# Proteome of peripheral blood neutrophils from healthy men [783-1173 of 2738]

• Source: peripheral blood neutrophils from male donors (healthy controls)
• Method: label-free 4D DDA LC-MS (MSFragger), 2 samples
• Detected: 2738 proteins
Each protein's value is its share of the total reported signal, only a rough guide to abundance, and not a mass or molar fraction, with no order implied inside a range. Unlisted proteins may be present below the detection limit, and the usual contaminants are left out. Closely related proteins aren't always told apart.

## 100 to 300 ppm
ATP-citrate synthase (ACLY); Prostatic acid phosphatase (ACP3); Adenosine deaminase 2 (ADA2); Double-stranded RNA-specific adenosine deaminase (ADAR); Gamma-adducin (ADD3); Adenylosuccinate synthetase isozyme 2 (ADSS2); N(4)-(beta-N-acetylglucosaminyl)-L-asparaginase (AGA); Alkyldihydroxyacetonephosphate synthase, peroxisomal (AGPS); Adenosylhomocysteinase (AHCY); Acidic leucine-rich nuclear phosphoprotein 32 family member E (ANP32E).
AP-1 complex subunit beta-1 (AP1B1); Coatomer subunit delta (ARCN1); Rho GTPase-activating protein 4 (ARHGAP4); Rho GTPase-activating protein 9 (ARHGAP9); Rho guanine nucleotide exchange factor 18 (ARHGEF18); Rho guanine nucleotide exchange factor 6 (ARHGEF6); PRA1 family protein 3 (ARL6IP5); Phospholipid-transporting ATPase IH (ATP11A); Plasma membrane calcium-transporting ATPase 4 (ATP2B4); ATP synthase F(0) complex subunit g, mitochondrial (ATP5MG).
V-type proton ATPase subunit S1 (ATP6AP1); Glutamate dehydrogenase (B4E0N9); eIF5-mimic protein 2 (BZW1); Complement component 1 Q subcomponent-binding protein, mitochondrial (C1QBP); Complement C3 (C3); Cullin-associated NEDD8-dissociated protein 1 (CAND1); cysteine--tRNA ligase (CARS1); Caveolae-associated protein 2 (CAVIN2); Coiled-coil domain-containing protein 90B, mitochondrial (CCDC90B); Immunoglobulin superfamily member 2 (CD101).
Platelet glycoprotein 4 (CD36); CD48 antigen (CD48); Galectin-10 (CLC); C-type lectin domain family 4 member D (CLEC4D); 2',3'-cyclic-nucleotide 3'-phosphodiesterase (CNP); Coatomer subunit gamma-1 (COPG1); Cytochrome c oxidase subunit 6B1 (COX6B1); Serine/threonine-protein phosphatase CPPED1 (CPPED1); Cleavage and polyadenylation specific factor 7 (CPSF7); Carnitine O-palmitoyltransferase 1, liver isoform (CPT1A).
Cysteine-rich secretory protein LCCL domain-containing 2 (CRISPLD2); Cytokine receptor-like factor 3 (CRLF3); C-terminal-binding protein 1 (CTBP1); Drebrin-like protein (DBNL); Differentially expressed in FDCP 6 homolog (DEF6); Protein DEK (DEK); Diablo IAP-binding mitochondrial protein (DIABLO); DnaJ homolog subfamily A member 2 (DNAJA2); Dipeptidyl peptidase 2 (DPP7); Delta(3,5)-Delta(2,4)-dienoyl-CoA isomerase, mitochondrial (ECH1).
Enoyl-CoA delta isomerase 1, mitochondrial (ECI1); Eukaryotic initiation factor 4A-III (EIF4A3); Echinoderm microtubule-associated protein-like 4 (EML4); Bis(5'-adenosyl)-triphosphatase ENPP4 (ENPP4); Electron transfer flavoprotein-ubiquinone oxidoreductase, mitochondrial (ETFDH); Protein EVI2B (EVI2B); Adenosylhomocysteinase (FGFR2-AHCYL1); fMet-Leu-Phe receptor (FPR1); Galactocerebrosidase (GALC); GTPase-activating protein and VPS9 domain-containing protein 1 (GAPVD1).
Lysosomal acid glucosylceramidase (GBA1); 1,4-alpha-glucan-branching enzyme (GBE1); Glutamate dehydrogenase 1, mitochondrial (GLUD1); GEM-interacting protein (GMIP); G protein subunit beta 3 (GNB3); Growth factor receptor-bound protein 2 (GRB2); Histone H1.10 (H1-10); Histone H1.2 (H1-2); Host cell factor 1 (HCFC1); Signal peptide peptidase (HM13).
High mobility group protein HMG-I/HMG-Y (HMGA1); Heterogeneous nuclear ribonucleoprotein R (HNRNPR); Hydroxysteroid dehydrogenase-like protein 2 (HSDL2); Isocitrate dehydrogenase [NADP] cytoplasmic (IDH1); IFITM2 protein (IFITM2); Phosphatidylinositol 3,4,5-trisphosphate 5-phosphatase 1 (INPP5D); IST1 homolog (IST1); Integrin beta-1 (ITGB1); KIAA1033 protein (KIAA1033); Leucine-rich repeat serine/threonine-protein kinase 2 (LRRK2).
U6 snRNA-associated Sm-like protein LSm8 (LSM8); Microtubule-associated protein RP/EB family member 1 (MAPRE1); Matrin-3 (MATR3); Malate dehydrogenase, cytoplasmic (MDH1); LRP chaperone MESD (MESD); Malectin (MLEC); Metastasis-associated protein MTA2 (MTA2); C-1-tetrahydrofolate synthase, cytoplasmic (MTHFD1); Neutrophil cytosol factor 4 (NCF4); NADH dehydrogenase [ubiquinone] 1 beta subcomplex subunit 10 (NDUFB10).
NADH dehydrogenase [ubiquinone] 1 beta subcomplex subunit 3 (NDUFB3); Na(+)/H(+) exchange regulatory cofactor NHE-RF1 (NHERF1); Protein Niban 1 (NIBAN1); Nucleobindin-2 (NUCB2); Nuclear pore membrane glycoprotein 210 (NUP210); Nuclear pore complex protein Nup93 (NUP93); Alpha-1-acid glycoprotein 2 (ORM2); Polyadenylate-binding protein 1 (PABPC1); Poly(rC)-binding protein 2 (PCBP2); Programmed cell death protein 6 (PDCD6).
Pyruvate dehydrogenase E1 component subunit beta, mitochondrial (PDHB); [Pyruvate dehydrogenase (acetyl-transferring)] kinase isozyme 3, mitochondrial (PDK3); Phosphatidylethanolamine-binding protein 1 (PEBP1); Membrane-associated progesterone receptor component 2 (PGRMC2); Phosphorylase b kinase regulatory subunit beta (PHKB); Pleckstrin homology domain-containing family O member 2 (PLEKHO2); Plexin-C1 (PLXNC1); Serine/threonine-protein phosphatase 2A 65 kDa regulatory subunit A alpha isoform (PPP2R1A); Serine/threonine-protein phosphatase (PPP3CA); Serine/threonine-protein phosphatase 6 regulatory subunit 1 (PPP6R1).
Peroxiredoxin-1 (PRDX1); Phosphatidylinositol 3,4,5-trisphosphate-dependent Rac exchanger 1 protein (PREX1); cAMP-dependent protein kinase type I-alpha regulatory subunit (PRKAR1A); Pre-mRNA-processing-splicing factor 8 (PRPF8); Proteasome subunit beta type-10 (PSMB10); Proteasome subunit beta type-6 (PSMB6); Proteasome subunit beta type-8 (PSMB8); 26S proteasome regulatory subunit 6B (PSMC4); 26S proteasome non-ATPase regulatory subunit 12 (PSMD12); 26S proteasome non-ATPase regulatory subunit 14 (PSMD14).
26S proteasome non-ATPase regulatory subunit 2 (PSMD2); 26S proteasome non-ATPase regulatory subunit 3 (PSMD3); Proline-serine-threonine phosphatase-interacting protein 2 (PSTPIP2); Diacylglycerol kinase (Q6ZT25); Ras-related protein Rab-27B (RAB27B); Ras-related protein Rab-33B (RAB33B); Ras association domain-containing protein 2 (RASSF2); RNA-binding protein 8A (RBM8A); CapZ-interacting protein (RCSD1); Receptor expression-enhancing protein 5 (REEP5).
Ribonuclease T2 (RNASET2); Large ribosomal subunit protein eL13 (RPL13); Large ribosomal subunit protein eL15 (RPL15); Large ribosomal subunit protein uL15 (RPL27A); Large ribosomal subunit protein uL29 (RPL35); Large ribosomal subunit protein uL30 (RPL7); Large ribosomal subunit protein uL2 (RPL8); Small ribosomal subunit protein uS8 (RPS15A); Small ribosomal subunit protein uS5 (RPS2); Ras suppressor protein 1 (RSU1).
RNA-splicing ligase RtcB homolog (RTCB); RuvB-like 2 (RUVBL2); Saccharopine dehydrogenase-like oxidoreductase (SCCPDH); Septin-11 (SEPTIN11); Septin-2 (SEPTIN2); Septin-6 (SEPTIN6); Splicing factor 3A subunit 2 (SF3A2); Sideroflexin-1 (SFXN1); Solute carrier organic anion transporter family member 4C1 (SLCO4C1); SWI/SNF-related matrix-associated actin-dependent regulator of chromatin subfamily A member 5 (SMARCA5).
U5 small nuclear ribonucleoprotein 200 kDa helicase (SNRNP200); Small nuclear ribonucleoprotein Sm D2 (SNRPD2); Signal recognition particle 14 kDa protein (SRP14); Lupus La protein (SSB); Signal transducer and activator of transcription 5B (STAT5B); Synaptophysin like 1 (SYPL1); Synaptotagmin-like protein 1 (SYTL1); Serine/threonine-protein kinase TBK1 (TBK1); Thromboxane-A synthase (TBXAS1); Toll-like receptor 2 (TLR2).
Transmembrane emp24 domain-containing protein 10 (TMED10); Transmembrane emp24 domain-containing protein 4 (TMED4); Transmembrane emp24 domain-containing protein 5 (TMED5); Torsin-1A (TOR1A); Beta tropomyosin isoform (TPM2); Translin (TSN); Transthyretin (TTR); Thioredoxin domain-containing protein 5 (TXNDC5); thioredoxin-disulfide reductase (TXNRD1); Splicing factor U2AF 65 kDa subunit (U2AF2).
Ubiquitin carboxyl-terminal hydrolase 9X (USP9X); Non-selective voltage-gated ion channel VDAC3 (VDAC3); Vacuolar protein sorting-associated protein 26A (VPS26A); Vacuolar protein sorting-associated protein 4B (VPS4B); WD repeat-containing protein 5 (WDR5); 14-3-3 protein gamma (YWHAG); 14-3-3 protein theta (YWHAQ).

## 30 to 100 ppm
Palmitoyl-protein thioesterase ABHD10, mitochondrial (ABHD10); Abl interactor 1 (ABI1); Acetyl-CoA acetyltransferase, mitochondrial (ACAT1); Peroxisomal acyl-coenzyme A oxidase 1 (ACOX1); Glycogen debranching enzyme (AGL); Apoptosis-inducing factor 1, mitochondrial (AIFM1); Aflatoxin B1 aldehyde reductase member 2 (AKR7A2); 4-trimethylaminobutyraldehyde dehydrogenase (ALDH9A1); Alpha-methylacyl-CoA racemase (AMACR); Anoctamin-6 (ANO6); Anthrax toxin receptor 2 (ANTXR2); AP-1 complex subunit mu-1 (AP1M1); AP-2 complex subunit alpha-1 (AP2A1); AP-2 complex subunit mu (AP2M1); Apoptotic protease-activating factor 1 (APAF1); Acylamino-acid-releasing enzyme (APEH); ADP ribosylation factor 4 (ARF4); ADP-ribosylation factor 6 (ARF6); Rho GTPase-activating protein 25 (ARHGAP25); Rho guanine nucleotide exchange factor 1 (ARHGEF1); Rho guanine nucleotide exchange factor 2 (ARHGEF2); Arf-GAP with SH3 domain, ANK repeat and PH domain-containing protein 1 (ASAP1); ATPase family AAA domain-containing protein 3A (ATAD3A).
Ubiquitin-like modifier-activating enzyme ATG7 (ATG7); Sodium/potassium-transporting ATPase subunit beta-3 (ATP1B3); V-type proton ATPase subunit E 1 (ATP6V1E1); AMP deaminase (B2RB47); cDNA FLJ35372 fis, clone SKMUS2001742, highly similar to Sarcoplasmic/endoplasmic reticulum calcium ATPase 1 (B3KS35); cDNA FLJ59828, highly similar to Regulator of G-protein signaling 19 (B4DP94); Apoptosis regulator BAX (BAX); Transcription factor BTF3 homolog 4 (BTF3L4); Girdin (CCDC88A); CD44 antigen (CD44); ATP-dependent Clp protease proteolytic subunit, mitochondrial (CLPP); Cleavage and polyadenylation specificity factor subunit 6 (CPSF6); EF-hand calcium-binding domain-containing protein 4B (CRACR2A); Exportin-2 (CSE1L); Casein kinase II subunit beta (CSNK2B); Pro-cathepsin H (CTSH); NADH-cytochrome b5 reductase 1 (CYB5R1); Cytochrome c (CYCS); Acyl-CoA-binding protein (DBI); Dynactin subunit 1 (DCTN1); ATP-dependent RNA helicase DDX1 (DDX1); ATP-dependent RNA helicase DDX3X (DDX3X); Diacylglycerol kinase alpha (DGKA).
Uncharacterized protein DKFZp686C02218 (DKFZp686C02218); DnaJ homolog subfamily A member 1 (DNAJA1); DnaJ homolog subfamily C member 3 (DNAJC3); Dedicator of cytokinesis protein 5 (DOCK5); Dolichol-phosphate mannosyltransferase subunit 1 (DPM1); Cytoplasmic dynein 1 intermediate chain 2 (DYNC1I2); S-phase kinase-associated protein 1 (E5RI56); Enoyl Coenzyme A hydratase, short chain, 1, mitochondrial (ECHS1); Early endosome antigen 1 (EEA1); Elongation factor 1-beta (EEF1B2); Elongation factor 1-delta (EEF1D); EH domain-containing protein 3 (EHD3); Eukaryotic translation initiation factor 2 subunit 1 (EIF2S1); Eukaryotic translation initiation factor 2 subunit 3 (EIF2S3); Eukaryotic translation initiation factor 3 subunit D (EIF3D); Eukaryotic translation initiation factor 5A-1 (EIF5A); Ectonucleoside triphosphate diphosphohydrolase 1 (ENTPD1); Coagulation factor V (F5); DUF3456 domain-containing protein (F8W031); Protein FAM162A (FAM162A); FK506-binding protein 15 (FKBP15); N-formyl peptide receptor 2 (FPR2); FUN14 domain-containing protein 2 (FUNDC2).
Lysosomal alpha-glucosidase (GAA); Vitamin D-binding protein (GC); Growth hormone-inducible transmembrane protein (GHITM); Alpha-galactosidase A (GLA); Platelet glycoprotein Ib alpha chain (GP1BA); Platelet glycoprotein Ib beta chain (GP1BB); Platelet glycoprotein IX (GP9); Histone H1.3 (H1-3); GDH/6PGL endoplasmic bifunctional protein (H6PD); Heme-binding protein 2 (HEBP2); Protein HIDE1 (HIDE1); Heterogeneous nuclear ribonucleoprotein A1 (HNRNPA1); Heterogeneous nuclear ribonucleoprotein U-like protein 1 (HNRNPUL1); Heparanase (HPSE); UBE2L3/KRAS fusion protein (I1SRC5); Interferon-induced 35 kDa protein (IFI35); Interferon induced transmembrane protein 1 (9-27), isoform CRA_a (IFITM1); Interleukin enhancer-binding factor 2 (ILF2); Interleukin enhancer-binding factor 3 (ILF3); 60S ribosomal protein L22 (K7EKS7); Kinesin-1 heavy chain (KIF5B); Importin subunit beta-1 (KPNB1); Lymphocyte cytosolic protein 2 (LCP2).
Galectin-1 (LGALS1); Leucyl-cystinyl aminopeptidase (LNPEP); Lysophospholipid acyltransferase 5 (LPCAT3); Leucine-rich PPR motif-containing protein, mitochondrial (LRPPRC); Leukocyte-specific transcript 1 protein (LST1); Beta-mannosidase (MANBA); Mitogen-activated protein kinase 1 (MAPK1); Myristoylated alanine-rich C-kinase substrate (MARCKS); Monoglyceride lipase (MGLL); [F-actin]-monooxygenase MICAL1 (MICAL1); Mitochondrial carrier homolog 2 (MTCH2); Myotrophin (MTPN); Interferon-induced GTP-binding protein Mx2 (MX2); E3 ubiquitin-protein ligase MYCBP2 (MYCBP2); Myeloid-derived growth factor (MYDGF); Nucleosome assembly protein 1-like 4 (NAP1L4); NADH dehydrogenase [ubiquinone] 1 alpha subcomplex subunit 13 (NDUFA13); NADH-ubiquinone oxidoreductase 75 kDa subunit, mitochondrial (NDUFS1); Serine/threonine-protein kinase Nek9 (NEK9); NLR family CARD domain-containing protein 4 (NLRC4); Puromycin-sensitive aminopeptidase (NPEPPS); Cytosolic purine 5'-nucleotidase (NT5C2); Nuclear mitotic apparatus protein 1, isoform CRA_a (NUMA1).
Nucleoporin p54 (NUP54); Dynamin-like 120 kDa protein, mitochondrial (OPA1); Osteoclast-stimulating factor 1 (OSTF1); Platelet-activating factor acetylhydrolase IB subunit beta (PAFAH1B1); Beta-parvin (PARVB); Programmed cell death protein 10 (PDCD10); PDZ and LIM domain protein 1 (PDLIM1); Sister chromatid cohesion protein PDS5 homolog B (PDS5B); Peflin (PEF1); Phosphoinositide 3-kinase adapter protein 1 (PIK3AP1); Putative phospholipase B-like 2 (PLBD2); Phospholipase D1 (PLD1); Perilipin-3 (PLIN3); Peptidyl-prolyl cis-trans isomerase F, mitochondrial (PPIF); Protein phosphatase 1 regulatory subunit 12A (PPP1R12A); Serine/threonine-protein phosphatase 2A catalytic subunit alpha isoform (PPP2CA); Serine/threonine-protein phosphatase 2A 55 kDa regulatory subunit B alpha isoform (PPP2R2A); Serine/threonine-protein phosphatase 2A 56 kDa regulatory subunit alpha isoform (PPP2R5A); Serine/threonine-protein phosphatase 6 catalytic subunit (PPP6C); Pre-mRNA-processing factor 19 (PRPF19); Phosphoribosyl pyrophosphate synthase-associated protein 2 (PRPSAP2); Proteasome subunit beta type-3 (PSMB3); 26S proteasome regulatory subunit 10B (PSMC6).
26S proteasome non-ATPase regulatory subunit 13 (PSMD13); 26S proteasome non-ATPase regulatory subunit 7 (PSMD7); Proteasome inhibitor PI31 subunit (PSMF1); Apoptosis-associated speck-like protein containing a CARD (PYCARD); Dihydropyrimidinase-like 2 (Q86U75); NADH dehydrogenase [ubiquinone] flavoprotein 3, mitochondrial (Q96DP0); Ras-related protein Rab-1A (RAB1A); Ras-related protein Rab-24 (RAB24); Ras-related protein Rab-32 (RAB32); Ras-related protein Rab-37 (RAB37); Ras-related protein Rab-44 (RAB44); Ras-related protein Ral-A (RALA); Ran-specific GTPase-activating protein (RANBP1); Ran GTPase-activating protein 1 (RANGAP1); RAS guanyl-releasing protein 2 (RASGRP2); Histone-binding protein RBBP4 (RBBP4); Mitochondrial Rho GTPase 2 (RHOT2); Ring finger protein 213 (RNF213); Ribonuclease inhibitor (RNH1); Aminopeptidase B (RNPEP); RNA-binding protein RO60 (RO60); Large ribosomal subunit protein uL1 (RPL10A); Large ribosomal subunit protein uL3 (RPL3).
Small ribosomal subunit protein eS21 (RPS21); Ribosomal protein S6 kinase alpha-1 (RPS6KA1); Small ribosomal subunit protein uS4 (RPS9); Small ribosomal subunit protein uS2B (RPSA2); Ras-related GTP-binding protein A (RRAGA); Ras-related GTP-binding protein C (RRAGC); Deoxynucleoside triphosphate triphosphohydrolase SAMHD1 (SAMHD1); Succinate dehydrogenase [ubiquinone] flavoprotein subunit, mitochondrial (SDHA); Succinate dehydrogenase [ubiquinone] iron-sulfur subunit, mitochondrial (SDHB); L-selectin (SELL); Splicing factor 3B subunit 1 (SF3B1); Splicing factor 3B subunit 2 (SF3B2); Synaptosomal-associated protein 29 (SNAP29); U1 small nuclear ribonucleoprotein 70 kDa (SNRNP70); Sorting nexin-27 (SNX27); Signal peptidase complex subunit 1 (SPCS1); Proto-oncogene tyrosine-protein kinase Src (SRC); Stromal interaction molecule 1 (STIM1); Stress-induced-phosphoprotein 1 (STIP1); Serine/threonine-protein kinase 24 (STK24); Syntaxin-3 (STX3); Syntaxin-7 (STX7); Succinate--CoA ligase [GDP-forming] subunit beta, mitochondrial (SUCLG2).
Sulfotransferase 1A1 (SULT1A1); Small ubiquitin-related modifier (SUMO6); ABC-type antigen peptide transporter (TAP1); Very-long-chain enoyl-CoA reductase (TECR); Transcription factor A, mitochondrial (TFAM); Toll-like receptor 8 (TLR8); Protein lifeguard 3 (TMBIM1); Transmembrane emp24 domain-containing protein 7 (TMED7); Voltage-gated monoatomic cation channel TMEM109 (TMEM109); Protein kish-A (TMEM167A); Mechanosensitive cation channel TMEM63A (TMEM63A); Target of Myb1 membrane trafficking protein (TOM1); DNA topoisomerase 2-beta (TOP2B); Torsin-4A (TOR4A); Tumor protein D54 (TPD52L2); Thiosulfate sulfurtransferase (TST); Thymidine phosphorylase (TYMP); E3 ubiquitin-protein ligase UBR4 (UBR4); Cytochrome b-c1 complex subunit 9 (UQCR10); Cytochrome b-c1 complex subunit 1, mitochondrial (UQCRC1); General vesicular transport factor p115 (USO1); Ubiquitin carboxyl-terminal hydrolase 7 (USP7); Vesicle-associated membrane protein 3 (VAMP3).
Vesicle-associated membrane protein-associated protein A (VAPA); Proto-oncogene vav (VAV1); Vacuolar protein sorting-associated protein 11 homolog (VPS11); Vitronectin (VTN); Tryptophan--tRNA ligase, cytoplasmic (WARS1); WASH complex subunit 5 (WASHC5); WD repeat-containing protein 44 (WDR44).